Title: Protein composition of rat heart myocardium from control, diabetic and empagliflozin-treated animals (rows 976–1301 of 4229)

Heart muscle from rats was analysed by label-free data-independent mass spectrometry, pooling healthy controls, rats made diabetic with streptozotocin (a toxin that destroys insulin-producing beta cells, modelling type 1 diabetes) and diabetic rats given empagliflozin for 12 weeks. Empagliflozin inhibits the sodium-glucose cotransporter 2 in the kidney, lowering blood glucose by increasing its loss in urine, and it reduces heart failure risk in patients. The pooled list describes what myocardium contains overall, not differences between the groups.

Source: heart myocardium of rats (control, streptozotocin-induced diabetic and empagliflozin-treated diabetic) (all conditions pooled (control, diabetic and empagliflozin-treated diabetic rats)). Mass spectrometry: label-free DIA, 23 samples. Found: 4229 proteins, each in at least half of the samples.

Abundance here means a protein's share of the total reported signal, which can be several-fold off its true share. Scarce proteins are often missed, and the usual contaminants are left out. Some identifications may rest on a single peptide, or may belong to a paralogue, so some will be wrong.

gene	protein_id	description	abundance (ppm)	found_in
Bphl	Q3B8N9	Biphenyl hydrolase-like (Serine hydrolase)	38	23/23
Txn2	P97615	Thioredoxin, mitochondrial	38	23/23
Rpl24	P83732	Large ribosomal subunit protein eL24	38	23/23
Hspa12b	D3ZVM5	Heat shock protein family A (Hsp70) member 12B	37	23/23
Vps29	B2RZ78	Vacuolar protein sorting-associated protein 29	37	23/23
Lims1	C0KUC6	LIM and senescent cell antigen-like-containing domain protein	37	23/23
Surf4	Q7TP91	Surfeit locus protein 1	37	23/23
Psma4	P21670	Proteasome subunit alpha type-4	37	23/23
Ralb	P36860	Ras-related protein Ral-B	37	23/23
F1LXY6	F1LXY6		37	23/23
Apoa2	P04638	Apolipoprotein A-II	37	23/23
Q6P2A7	Q6P2A7	Flotillin	37	23/23
Lmod2	A1A5Q0	Leiomodin-2	37	23/23
Sumo2/Sumo3	P61959	Small ubiquitin-related modifier 2	37	23/23
Q4G008	Q4G008	Uncharacterized protein KIAA0930 homolog	37	23/23
Lmcd1	Q6AYF2	LIM and cysteine-rich domains protein 1	37	23/23
Fdx1	P24483	Adrenodoxin, mitochondrial	37	23/23
Tnni3k	Q7TQP6	Serine/threonine-protein kinase TNNI3K	37	23/23
Rpl38	P63174	Large ribosomal subunit protein eL38	37	23/23
Bpnt1	A0A0G2K0V3	3'(2'),5'-bisphosphate nucleotidase 1	37	23/23
Ctnna3	B2RYN9	Catenin alpha 3	37	23/23
A0A0G2K4I8	A0A0G2K4I8		37	23/23
Lancl1	Q9QX69	Glutathione S-transferase LANCL1	37	23/23
Dars1	P15178	Aspartate--tRNA ligase, cytoplasmic	36	23/23
Stim1	P84903	Stromal interaction molecule 1	36	23/23
Atp1b3	Q63377	Sodium/potassium-transporting ATPase subunit beta-3	36	23/23
Ces1d	P16303	Carboxylesterase 1D	36	23/23
Elob	P62870	Elongin-B	36	23/23
Qdpr	P11348	Dihydropteridine reductase	36	23/23
Tpt1	P63029	Translationally-controlled tumor protein	36	23/23
Pmpca	P20069	Mitochondrial-processing peptidase subunit alpha	36	23/23
Cryl1	Q811X6	Lambda-crystallin homolog	36	23/23
Ppa1	F7EPH4	inorganic diphosphatase	36	23/23
Arpc5l	A1L108	Actin-related protein 2/3 complex subunit 5-like protein	36	23/23
Q5XIM0	Q5XIM0		36	23/23
F2	P18292	Prothrombin	36	23/23
Mfap5	D3ZJB1	Microfibril associated protein 5	36	23/23
Tppp	D3ZQL7	Tubulin polymerization-promoting protein	36	23/23
Rab5c	B0BNK1	small monomeric GTPase	36	23/23
D3ZNQ6	D3ZNQ6		36	23/23
Ces1c	P10959	Carboxylesterase 1C	35	23/23
Myh10	Q9JLT0	Myosin-10	35	23/23
Serpinf2	F7FHF3	Serpin family F member 2	35	23/23
Apeh	P13676	Acylamino-acid-releasing enzyme	35	23/23
Hnrnpm	F1LV13	Heterogeneous nuclear ribonucleoprotein M	35	23/23
Actn1	Q9Z1P2	Alpha-actinin-1	35	23/23
Mfge8	P70490	Lactadherin	35	23/23
Cndp2	Q6Q0N1	Cytosolic non-specific dipeptidase	35	23/23
Nsfl1c	O35987	NSFL1 cofactor p47	35	23/23
B1WBY5	B1WBY5		35	23/23
Hsd17b8	Q6MGB5	(3R)-3-hydroxyacyl-CoA dehydrogenase	35	23/23
Cfb	G3V615	Complement factor B	35	23/23
Myl6bl1	D3ZHA7	Myosin light chain 6B like 1	35	23/23
Rpl3l	D4A9G1	60S ribosomal protein L3-like	35	23/23
Psmc5	P62198	26S proteasome regulatory subunit 8	35	23/23
Glrx5	D4ADD7	Glutaredoxin-related protein 5, mitochondrial	35	23/23
Rpn1	Q6P7A7	Dolichyl-diphosphooligosaccharide--protein glycosyltransferase subunit 1	35	23/23
Hspb3	Q9QZ58	Heat shock protein beta-3	35	23/23
A0A0G2K8Q1	A0A0G2K8Q1		35	23/23
Hyi	F1LZJ4	Putative hydroxypyruvate isomerase	35	23/23
Ank2	F1LM42	Ankyrin 2	34	23/23
Myadm	Q6VBQ5	Myeloid-associated differentiation marker	34	23/23
Adhfe1	Q4QQW3	Hydroxyacid-oxoacid transhydrogenase, mitochondrial	34	23/23
Chchd10	Q63ZY8	Coiled-coil-helix-coiled-coil-helix domain containing 10	34	23/23
Rps15	P62845	Small ribosomal subunit protein uS19	34	23/23
Rrad	G3V7K9	GTP-binding protein	34	23/23
Pacsin3	G3V9N7	Protein kinase C and casein kinase substrate in neurons 3	34	23/23
Ezr	P31977	Ezrin	34	23/23
Sar1a	Q6AY18	small monomeric GTPase	34	23/23
D4A533	D4A533		34	22/23
Map1a	P34926	Microtubule-associated protein 1A	34	23/23
Mapre2	Q3B8Q0	Microtubule-associated protein RP/EB family member 2	34	23/23
Lnpep	P97629	Leucyl-cystinyl aminopeptidase	34	23/23
Septin11	B3GNI6	Septin-11	34	23/23
Tmem38a	A6ZIQ8	Trimeric intracellular cation channel type A	33	23/23
Cyb5b	P04166	Cytochrome b5 type B	33	23/23
Shmt2	Q5U3Z7	Serine hydroxymethyltransferase	33	23/23
Prpsap2	O08618	Phosphoribosyl pyrophosphate synthase-associated protein 2	33	23/23
Dnajb4	Q5XIP0	DnaJ heat shock protein family (Hsp40) member B4	33	23/23
Hrc	G3V8S6	Histidine rich calcium binding protein	33	23/23
Mapk14	G3V617	Mitogen-activated protein kinase 14	33	23/23
Rars1	P40329	Arginine--tRNA ligase, cytoplasmic	33	23/23
Tmed10	Q63584	Transmembrane emp24 domain-containing protein 10	33	23/23
Adsl	D3ZW08	Adenylosuccinate lyase	33	23/23
Abcb7	Q704E8	Iron-sulfur clusters transporter ABCB7, mitochondrial	33	23/23
Diablol1	D4A7Z5	Diablo IAP-binding mitochondrial protein	33	23/23
Bpgm	Q6P6G4	Phosphoglycerate mutase	33	23/23
Psmb7	Q9JHW0	Proteasome subunit beta type-7	33	23/23
Perm1	D3ZH76	PPARGC1 and ESRR induced regulator, muscle 1	33	23/23
Cluh	A0A0U1RRV5	Clustered mitochondria protein homolog	33	23/23
Hmgb1	P63159	High mobility group protein B1	33	23/23
Alad	P06214	Delta-aminolevulinic acid dehydratase	33	23/23
Mrm2	D3ZGI8	rRNA methyltransferase 2, mitochondrial	33	23/23
D2hgdh	P84850	D-2-hydroxyglutarate dehydrogenase, mitochondrial	33	23/23
Scrn3	A0A0G2K189	Secernin 3	33	23/23
Anxa1	P07150	Annexin A1	33	23/23
Syncrip	M0R735	Heterogeneous nuclear ribonucleoprotein Q	33	23/23
Psme2	Q63798	Proteasome activator complex subunit 2	32	23/23
Lpcat3	Q5FVN0	Lysophospholipid acyltransferase 5	32	23/23
Hars2	F1M9C9	histidine--tRNA ligase	32	23/23
Pls3	Q63598	Plastin-3	32	23/23
Cpq	Q6IRK9	Carboxypeptidase Q	32	23/23
Mecr	Q9Z311	Enoyl-[acyl-carrier-protein] reductase, mitochondrial	32	23/23
Rpl15	P61314	Large ribosomal subunit protein eL15	32	23/23
Ddb1	G3V8T4	Damage-specific DNA binding protein 1	32	23/23
Txnl1	Q920J4	Thioredoxin-like protein 1	32	23/23
Eif4a1	Q6P3V8	RNA helicase	32	23/23
Hbe2	O88753	Epsilon 2 globin	32	23/23
Tmpo	Q62733	Lamina-associated polypeptide 2, isoform beta	32	23/23
Pacsin2	Q6IRI3	Protein kinase C and casein kinase substrate in neurons 2	32	23/23
Comt	P22734	Catechol O-methyltransferase	32	23/23
Fgf1	P61149	Fibroblast growth factor 1	32	23/23
Mt-atp8	P11608	ATP synthase F(0) complex subunit 8	32	23/23
Syngr2	O54980	Synaptogyrin-2	32	23/23
Eps15	A7BFV9	Epidermal growth factor receptor substrate 15	31	23/23
Ncl	P13383	Nucleolin	31	23/23
Rab21	Q6AXT5	Ras-related protein Rab-21	31	23/23
D3ZSL2	D3ZSL2		31	23/23
Por	P00388	NADPH--cytochrome P450 reductase	31	23/23
Pnp	P85973	Purine nucleoside phosphorylase	31	23/23
Ywhaq	P68255	14-3-3 protein theta	31	23/23
Psma3	P18422	Proteasome subunit alpha type-3	31	23/23
Dhrs7c	D3ZGP9	Dehydrogenase/reductase SDR family member 7C	31	23/23
D3ZS75	D3ZS75		31	23/23
Vtn	Q3KR94	Vitronectin	31	23/23
Chmp1a	D4AE79	Charged multivesicular body protein 1A	31	21/23
Sfpq	Q4KM71	Splicing factor proline/glutamine rich (Polypyrimidine tract binding protein associated)	31	23/23
Art3	A0A0G2K8S9	NAD(P)(+)--arginine ADP-ribosyltransferase	31	23/23
Ddost	Q641Y0	Dolichyl-diphosphooligosaccharide--protein glycosyltransferase 48 kDa subunit	31	23/23
Lamp1	P14562	Lysosome-associated membrane glycoprotein 1	31	23/23
Eif2s1	P68101	Eukaryotic translation initiation factor 2 subunit 1	31	23/23
Fkbp2	D3ZZR9	peptidylprolyl isomerase	31	23/23
Mipep	A0A0G2K4T8	Mitochondrial intermediate peptidase	31	23/23
Pgd	P85968	6-phosphogluconate dehydrogenase, decarboxylating	31	23/23
Q4V8E2	Q4V8E2		31	23/23
Arpc3	B2GV73	Actin-related protein 2/3 complex subunit 3	31	23/23
Psmb3	P40112	Proteasome subunit beta type-3	31	23/23
Pdlim3	D3ZFR7	PDZ and LIM domain protein 3	30	23/23
Dusp3	A0A0G2K3I9	Dual specificity protein phosphatase	30	23/23
D3ZEH6	D3ZEH6		30	23/23
F1M4I1	F1M4I1		30	23/23
Psmc6	G3V6W6	26S proteasome regulatory subunit 10B	30	23/23
Twf2	B0BMY7	Twinfilin actin-binding protein 2	30	23/23
Abhd16a	Q6MG55	Phosphatidylserine lipase ABHD16A	30	23/23
Ppat	P35433	Amidophosphoribosyltransferase	30	23/23
Septin2	Q91Y81	Septin-2	30	23/23
Psmd7	D4AEH3	Proteasome 26S subunit, non-ATPase 7	30	23/23
A0A096MIZ1	A0A096MIZ1		30	23/23
Agk	D3Z9L0	Acylglycerol kinase, mitochondrial	30	23/23
Nt5c1a	D3ZVD3	5'-nucleotidase, cytosolic IA	30	23/23
I6L9G6	I6L9G6		30	23/23
Hspa12a	D3ZC55	Heat shock 70 kDa protein 12A	30	23/23
Nfs1	Q99P39	Cysteine desulfurase	30	23/23
Dstn	Q7M0E3	Destrin	29	23/23
Abhd11	D3ZXK4	sn-1-specific diacylglycerol lipase ABHD11	29	23/23
Lman2	B0BNG3	Lman2 protein	29	23/23
Cd47	P97829	Leukocyte surface antigen CD47	29	23/23
Tmem256	F1LYI7	Transmembrane protein 256	29	23/23
ENSRNOG00000067970	F1M7A1	Ryanodine receptor 3	29	23/23
Bdh2	D4A1J4	Dehydrogenase/reductase SDR family member 6	29	23/23
Tomm34	Q3KRD5	Mitochondrial import receptor subunit TOM34	29	23/23
Tkt	P50137	Transketolase	29	23/23
Isoc1	F2Z3T7	Isochorismatase domain-containing protein 1	29	23/23
Fbll1	D3ZVA5	Fibrillarin-like 1	29	23/23
Mix23	D4A305	Protein MIX23	29	23/23
Tpp1	Q9EQV6	Tripeptidyl-peptidase 1	29	23/23
Pbxip1	A2VD12	Pre-B-cell leukemia transcription factor-interacting protein 1	29	23/23
Myh14	F1LNF0	Myosin heavy chain 14	29	23/23
Kyat3	Q58FK9	Kynurenine--oxoglutarate transaminase 3	29	23/23
Psmd11	F1LMZ8	26S proteasome non-ATPase regulatory subunit 11	29	23/23
Actr3	Q4V7C7	Actin-related protein 3	29	23/23
Pdcd6ip	A0A140TAA4	Programmed cell death 6-interacting protein	29	23/23
Hyou1	Q63617	Hypoxia up-regulated protein 1	29	23/23
Stat1	A0A0G2JX93	Signal transducer and activator of transcription 1	29	23/23
Hnrnpd	Q9JJ54	Heterogeneous nuclear ribonucleoprotein D0	29	23/23
Q7TP05	Q7TP05	Complement C2	29	23/23
Skic2	A0A0G2QC02	SKI2 subunit of superkiller complex	28	23/23
Cpne3	D3ZLA3	Copine 3	28	23/23
Ddx5	Q6AYI1	Probable ATP-dependent RNA helicase DDX5	28	23/23
Acox1	P07872	Peroxisomal acyl-coenzyme A oxidase 1	28	23/23
Arhgap1	D4A6C5	Rho GTPase activating protein 1	28	23/23
Rufy1	F1LR42	RUN and FYVE domain-containing protein 1	28	23/23
Nt5e	P21588	5'-nucleotidase	28	23/23
Ppp3cb	P20651	Serine/threonine-protein phosphatase 2B catalytic subunit beta isoform	28	23/23
Vps26a	Q6AY86	Vacuolar protein sorting-associated protein 26A	28	23/23
Capza1	B2GUZ5	F-actin-capping protein subunit alpha-1	28	23/23
Akr1c9	P23457	3-alpha-hydroxysteroid dehydrogenase	28	23/23
Pdcd5	D4ADF5	Programmed cell death protein 5	28	23/23
Npepl1	D4A3E2	Aminopeptidase-like 1	28	23/23
Q4V8N0	Q4V8N0		28	23/23
Oxsm	G3V6R7	3-oxoacyl-[acyl-carrier-protein] synthase, mitochondrial	28	23/23
Q38PG1	Q38PG1	AHNAK 1	28	23/23
Blvra	Q6AZ33	Biliverdin reductase A	28	23/23
Mapk3	P21708	Mitogen-activated protein kinase 3	28	23/23
Ap2b1	P62944	AP-2 complex subunit beta	28	23/23
Abhd14b	Q6DGG1	Putative protein-lysine deacylase ABHD14B	28	23/23
Actr1b	B2RYJ7	Beta-centractin	28	23/23
D4ABS5	D4ABS5		28	23/23
Rnpep	Q6P7D2	Aminopeptidase B	28	23/23
Kpna4	Q56R17	Importin subunit alpha	27	23/23
Ghitm	Q5XIA8	Growth hormone-inducible transmembrane protein	27	23/23
Usp14	A0A0G2JVV5	Ubiquitin carboxyl-terminal hydrolase	27	23/23
Ptcd3	A0A0G2JU15	Small ribosomal subunit protein mS39	27	23/23
Coro6	Q920J3	Coronin-6	27	23/23
Cisd2	D4AAE9	CDGSH iron sulfur domain 2	27	23/23
Pepd	Q5I0D7	Xaa-Pro dipeptidase	27	23/23
Aamdc	D3ZZQ4	Mth938 domain-containing protein	27	23/23
A0A0G2K2F6	A0A0G2K2F6		27	23/23
Col6a6	D3ZL10	Collagen type VI alpha 6 chain	27	23/23
Plbd1	Q5U2V4	Phospholipase B-like 1	27	23/23
Map2k1	Q01986	Dual specificity mitogen-activated protein kinase kinase 1	27	23/23
Mrpl11	Q5XIE3	Large ribosomal subunit protein uL11m	27	23/23
Nrap	D3Z802	Nebulin-related anchoring protein	27	23/23
AABR07061001.1	A0A0G2K3L5	Ig-like domain-containing protein	27	16/23
D3ZYU4	D3ZYU4		27	23/23
Gpc1	Q6P7Q2	Glypican-1	27	23/23
Lama4	F1LTF8	Laminin subunit alpha-4	27	23/23
Psmc4	Q63570	26S proteasome regulatory subunit 6B	27	23/23
H2az1	P0C0S7	Histone H2A.Z	27	23/23
Ccdc51	Q5PPN7	Mitochondrial potassium channel	27	23/23
Myh11	A0A0G2K6S9	Myosin-10	27	23/23
Gbp1	D3ZKU6	Guanylate binding protein 1	26	23/23
Pa2g4	Q6AYD3	Proliferation-associated protein 2G4	26	23/23
Inhca	A0A0G2K896	Inhibitor of carbonic anhydrase	26	23/23
C9	Q62930	Complement component C9	26	23/23
Gng12	G3V6P8	Guanine nucleotide-binding protein subunit gamma	26	23/23
Vapb	Q9Z269	Vesicle-associated membrane protein-associated protein B	26	23/23
Nt5c2	D3ZMY7	Cytosolic purine 5'-nucleotidase	26	23/23
Ankrd1	Q8R560	Ankyrin repeat domain-containing protein 1	26	23/23
Kpnb1	F2Z3Q8	Importin subunit beta-1	26	23/23
Psmd6	Q6PCT9	26S proteasome non-ATPase regulatory subunit 6	26	23/23
Psmd1	A0A0G2JTW5	26S proteasome non-ATPase regulatory subunit 1	26	23/23
Carhsp1	Q9WU49	Calcium-regulated heat stable protein 1	26	23/23
Cars2	B2GV57	Probable cysteine--tRNA ligase, mitochondrial	26	23/23
Tomm70	Q75Q39	Mitochondrial import receptor subunit TOM70	26	23/23
Slc25a51	Q52KK3	Mitochondrial nicotinamide adenine dinucleotide transporter SLC25A51	26	23/23
Mlip	A0A096MJS3	Muscular LMNA-interacting protein	26	23/23
Iars1	F1LS86	Isoleucine--tRNA ligase, cytoplasmic	26	23/23
Cmya5	M0R557	Cardiomyopathy-associated protein 5	26	23/23
Eprs1	A0A0G2JZI2	Bifunctional glutamate/proline--tRNA ligase	26	23/23
Acy1a	Q6AYS7	Aminoacylase-1A	26	23/23
Oxnad1	A0A0G2K466	Oxidoreductase NAD-binding domain-containing protein 1	26	23/23
Ufm1	Q5BJP3	Ubiquitin-fold modifier 1	26	23/23
Tmem11	B0BN86	Transmembrane protein 11, mitochondrial	26	23/23
Coq8b	Q6AY19	Atypical kinase COQ8B, mitochondrial	26	23/23
Ddx1	Q641Y8	ATP-dependent RNA helicase DDX1	25	23/23
Hagh	O35952	Hydroxyacylglutathione hydrolase, mitochondrial	25	23/23
Lpp	Q5XI07	Lipoma-preferred partner homolog	25	23/23
Abca8a	D3ZCF8	ATP-binding cassette, subfamily A (ABC1), member 8a	25	23/23
Acp6	Q4FZU0	Acid phosphatase 6, lysophosphatidic	25	23/23
Rps23	P62268	Small ribosomal subunit protein uS12	25	23/23
Tbca	Q6PEC1	Tubulin-specific chaperone A	25	23/23
Kif5b	Q2PQA9	Kinesin-1 heavy chain	25	23/23
RyR	D7UNT5	Cardiac-type ryanodine receptor	25	23/23
Rad23b	Q4KMA2	UV excision repair protein RAD23 homolog B	25	23/23
Capg	Q6AYC4	Macrophage-capping protein	25	23/23
Dync1li1	Q9QXU8	Cytoplasmic dynein 1 light intermediate chain 1	25	23/23
D3ZZU4	D3ZZU4		25	22/23
Pnpt1	G3V6G7	Polyribonucleotide nucleotidyltransferase 1, mitochondrial	25	23/23
Hmgb2l2	D3ZS25	High mobility group protein B2	25	23/23
Kng1	P08934	Kininogen-1	25	23/23
Hnrnpc	A0A0G2JXW4	Heterogeneous nuclear ribonucleoproteins C1/C2-like	25	23/23
Fam3c	Q810F4	Protein FAM3C	25	23/23
Prkaca	A1L1M0	cAMP-dependent protein kinase catalytic subunit alpha	25	23/23
Cops8	Q6P4Z9	COP9 signalosome complex subunit 8	25	23/23
Ppid	Q6DGG0	Peptidyl-prolyl cis-trans isomerase D	25	23/23
Tsfm	Q9QYU2	Elongation factor Ts, mitochondrial	25	23/23
Mtx1	A0A0G2JU49	Metaxin-1	25	23/23
Clpp	M0RAD5	ATP-dependent Clp protease proteolytic subunit	25	23/23
Mrpl22	P0C2C0	Large ribosomal subunit protein uL22m	25	23/23
Myzap	Q5EB94	Myocardial zonula adherens protein	25	23/23
B2m	P07151	Beta-2-microglobulin	25	23/23
Hnrnpdl	Q3SWU3	Heterogeneous nuclear ribonucleoprotein D-like	25	23/23
Ahsa1	B0BN63	Activator of 90 kDa heat shock protein ATPase homolog 1	25	23/23
Serpina4	Q5M8C3	Serpin family A member 4	25	23/23
Mylk	A0A0G2K0Q7	Myosin light chain kinase, smooth muscle	24	23/23
Nid2	B5DFC9	Nidogen-2	24	23/23
Ctsc	P80067	Dipeptidyl peptidase 1	24	23/23
Gnb1	P54311	Guanine nucleotide-binding protein G(I)/G(S)/G(T) subunit beta-1	24	23/23
Psma2	P17220	Proteasome subunit alpha type-2	24	23/23
Arfgap2	Q3MID3	ADP-ribosylation factor GTPase-activating protein 2	24	23/23
Gspt1	Q6AYD5	G1 to S phase transition 1	24	23/23
RT1-Cl	O19445	MHC class Ib antigen	24	23/23
Slirp	D4A4W6	SRA stem-loop-interacting RNA-binding protein, mitochondrial	24	23/23
Rab18	Q5EB77	Ras-related protein Rab-18	24	23/23
Oxsr1	D3ZUC9	Serine/threonine-protein kinase OSR1	24	23/23
Cse1l	D3ZPR0	Exportin-2	24	23/23
Txlnb	A0A0G2K2T1	Taxilin beta	24	23/23
Snrpb/Snrpn	P17136	Small nuclear ribonucleoprotein-associated protein B	24	23/23
Pafah1b1	P63004	Platelet-activating factor acetylhydrolase IB subunit alpha	24	23/23
Chmp4b	M0RCH6	Charged multivesicular body protein 4B	24	23/23
Fus	Q5PQK2	Fus RNA binding protein	24	23/23
Akap1	D4A9M6	A-kinase anchoring protein 1	24	23/23
Cisd3	A0A0G2JW34	CDGSH iron sulfur domain 3	24	23/23
B2GUX5	B2GUX5		24	23/23
Tmem205	D3ZJZ0	Transmembrane protein 205	24	23/23
F1LPS8	F1LPS8		24	23/23
Atp6v1b2	P62815	V-type proton ATPase subunit B, brain isoform	23	23/23
F13a1	G3V811	Coagulation factor XIII A chain	23	23/23
Flot2	Q9Z2S9	Flotillin-2	23	23/23
Mfap4	D4A7W8	Microfibril associated protein 4	23	23/23
Ncam1	F1LUV9	Neural cell adhesion molecule 1	23	23/23
Gcsh	Q5I0P2	Glycine cleavage system H protein, mitochondrial	23	23/23
Cops2	P61203	COP9 signalosome complex subunit 2	23	23/23
Rps5	P24050	Small ribosomal subunit protein uS7	23	23/23
Srsf1	D4A9L2	Serine/arginine-rich splicing factor 1	23	23/23
Kank2	D3ZD05	KN motif and ankyrin repeat domain-containing protein 2	23	23/23
A0A0G2K7M2	A0A0G2K7M2		23	23/23
Nap1l4	Q5U2Z3	Nucleosome assembly protein 1-like 4	23	23/23
Crym	Q9QYU4	Ketimine reductase mu-crystallin	23	23/23
Crk	Q63768	Adapter molecule crk	23	23/23
Gnb3	P52287	Guanine nucleotide-binding protein G(I)/G(S)/G(T) subunit beta-3	23	23/23
Cygb	Q921A4	Cytoglobin	23	23/23
Snrpg	B5DEP7	Small nuclear ribonucleoprotein G	23	23/23
Ptpn11	P41499	Tyrosine-protein phosphatase non-receptor type 11	23	23/23
Ckap4	D3ZH41	Cytoskeleton-associated protein 4	23	23/23
D3ZQR5	D3ZQR5		23	23/23
Rbm15	M0R3Z8	RNA-binding protein 15	23	23/23
Anxa7	Q6IRJ7	Annexin	23	23/23
B2RZ57	B2RZ57		23	23/23
Psmb2	P40307	Proteasome subunit beta type-2	23	23/23
Tmem143	A0A0G2K513	Transmembrane protein 143	23	23/23
Lyrm7	B4F7A1	Complex III assembly factor LYRM7	23	23/23
Arhgap10	D4AB50	Rho GTPase activating protein 10	23	23/23
Ipo5	D4A781	Importin 5	23	23/23
Ap2m1	P84092	AP-2 complex subunit mu	23	23/23